C4B63_51g842c DNA/RNA-binding protein Alba-like domain-containing protein in Trypanosoma cruzi

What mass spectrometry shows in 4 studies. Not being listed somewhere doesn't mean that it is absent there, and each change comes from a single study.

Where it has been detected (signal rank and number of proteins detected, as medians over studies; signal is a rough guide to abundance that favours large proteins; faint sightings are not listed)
  cultured cells (Trypanosoma cruzi with Rattus norvegicus) | #69 of 3100 (1 study)
  cultured cells | #180 of 3200 (1 study)
  trypomastigotes | #160 of 2300 (1 study)

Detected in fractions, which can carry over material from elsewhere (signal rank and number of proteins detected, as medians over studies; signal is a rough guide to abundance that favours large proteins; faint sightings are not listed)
  cultured cells, soluble fraction | #410 of 2000 (1 study)

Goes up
  amastigotes vs epimastigotes — Trypanosoma cruzi Sylvio X10 amastigotes purified from infected H9-C2 cardiomyocyte cultures vs Trypanosoma cruzi Sylvio X10 epimastigotes from axenic culture — 1.9× (n=4)
  cell-derived trypomastigotes vs epimastigotes — Trypanosoma cruzi Sylvio X10 cell culture-derived trypomastigotes from infected H9-C2 cardiomyocyte cultures vs Trypanosoma cruzi Sylvio X10 epimastigotes from axenic culture — 1.5× (n=4)

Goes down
  metacyclic trypomastigotes vs epimastigotes — Trypanosoma cruzi Sylvio X10 metacyclic trypomastigotes purified from culture vs Trypanosoma cruzi Sylvio X10 epimastigotes from axenic culture — 1.6× (n=4)

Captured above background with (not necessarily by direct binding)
  anti-eIF4E4 IP vs control IgG IP, nutritional stress — immunoprecipitates from Trypanosoma cruzi Dm28c epimastigote lysates — 3.8× (n=2)
  eIF4E3-GFP pull-down vs GFP alone, nutritional stress — tag pull-downs from Trypanosoma cruzi Dm28c epimastigotes expressing GFP-tagged proteins — 4.6× (n=3)